# flgI – Flagellar P-ring protein in Pseudomonas aeruginosa

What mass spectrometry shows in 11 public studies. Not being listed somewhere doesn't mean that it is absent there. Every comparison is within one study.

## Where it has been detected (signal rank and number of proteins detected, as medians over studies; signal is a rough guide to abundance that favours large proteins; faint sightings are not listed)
- cultured cells | rank 1600 of 3100 (10 studies, middle half 1400 to 1700)
- cultured cells (Pseudomonas aeruginosa with Pseudomonas phage phiKZ) | rank 1800 of 3300 (1 study)
- cultured cells (Pseudomonas aeruginosa with Pseudomonas phage WCHPA-P1) | rank 2000 of 3400 (1 study)

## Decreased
- hydrogen peroxide (2 h) vs untreated 2 h control, in Pseudomonas aeruginosa clinical isolate LESB58 grown in cation-adjusted Mueller-Hinton broth: 1.7-fold (n=4)
- piperacillin (4 h) vs untreated 4 h control, in Pseudomonas aeruginosa clinical isolate LESB58 grown in cation-adjusted Mueller-Hinton broth: 2-fold (n=4)
- transition to carbon starvation (immediately after switch) vs 48 h nitrogen starvation, in Pseudomonas aeruginosa UCBPP-PA14 cells in MOPS minimal medium: 1.7-fold (n=4)
- 24 h carbon starvation (after nitrogen starvation) vs 48 h nitrogen starvation, in Pseudomonas aeruginosa UCBPP-PA14 cells in MOPS minimal medium: 2.3-fold (n=4)